# Glycine max adenylate kinase (LOC100790268)

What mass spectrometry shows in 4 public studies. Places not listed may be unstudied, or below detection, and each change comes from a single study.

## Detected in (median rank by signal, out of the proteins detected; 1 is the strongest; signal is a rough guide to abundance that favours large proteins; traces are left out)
- root: no. 340 of 5500 (1 study)
- radicle: no. 440 of 3100 (1 study)
- alternative protein food: no. 1800 of 4300 (1 study)
- seed: no. 1800 of 3500 (1 study)